CELE_Y16B4A.2 – Carboxypeptidase, Caenorhabditis elegans

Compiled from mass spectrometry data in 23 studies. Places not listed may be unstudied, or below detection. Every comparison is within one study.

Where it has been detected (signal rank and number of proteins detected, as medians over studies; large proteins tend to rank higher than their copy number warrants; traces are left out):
  intestine — rank 170 of 2100 (1 study)
  young adult — rank 430 of 5200 (2 studies, 360 to 500)
  larva — rank 480 of 3300 (1 study)
  whole animal — rank 980 of 5000 (3 studies, 910 to 1200)
  L4 larva — rank 650 of 1700 (1 study)
  whole body — rank 1400 of 5100 (5 studies, 510 to 1500)
  whole organism — rank 1600 of 4100 (6 studies, 1100 to 2300)

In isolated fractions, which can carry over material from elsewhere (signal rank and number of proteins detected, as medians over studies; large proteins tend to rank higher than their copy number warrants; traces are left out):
  whole animal, polysomes — rank 810 of 2900 (1 study)

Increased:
  L3 larvae (exiting dauer) vs dauer larvae, in whole daf-2(e1370) mutant Caenorhabditis elegans larvae: 120-fold (n=3)
  added Sip1 vs no added chaperone, in insoluble fraction of lysate from non-synchronized hsp-17 deletion Caenorhabditis elegans heated at 37 °C: 2.5-fold (n=4)
  200 µg/mL silica nanoparticles vs water mock control, in whole 4-day-old adult Caenorhabditis elegans EG1285 unc-47p::GFP GABAergic reporter worms: 1.6-fold (n=6)

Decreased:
  adult day 10 vs adult day 1, in single whole adult Caenorhabditis elegans worms: quantified only in Day 1 (n=10)
  adult day 5 vs adult day 1, in single whole adult Caenorhabditis elegans worms: quantified only in Day 1 (n=11)
  UV-B (60 mJ/cm2, 6 h) vs mock treatment, in whole L1 larvae of Caenorhabditis elegans (wild type N2): 1.6-fold (n=5)
  UV-B (60 mJ/cm2, 6 h) vs mock treatment, in whole L1 larvae of Caenorhabditis elegans lin-52(n771) mutants: 1.6-fold (n=5)
  day 5 vs day 1 of adulthood, wild type, in whole adult C. elegans worms: 1.5-fold (n=4)
  day 15 vs day 1 of adulthood, wild type, in whole adult C. elegans worms: 2.9-fold (n=4)
  tif-1A RNAi vs control RNAi at adult day 12, in whole adult Caenorhabditis elegans worms fed E. coli HT115: 1.7-fold (n=5)
  adult day 12 vs adult day 2, both control RNAi, in whole adult Caenorhabditis elegans worms fed E. coli HT115: 1.6-fold (n=5)
  rpn-6 RNAi vs empty vector RNAi, in whole day 5 adult Caenorhabditis elegans worms: quantified only in Vector RNAi (n=3)

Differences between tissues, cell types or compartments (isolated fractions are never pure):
  gonad vs intestine, single-worm tissue, in Caenorhabditis elegans: quantified only in intestine, 1 worm (n=6)
  gonad vs intestine, tissue pooled from five worms, in Caenorhabditis elegans: quantified only in intestine, 5 worms (n=4)
  gonad vs intestine, in Caenorhabditis elegans: quantified only in intestine (n=3)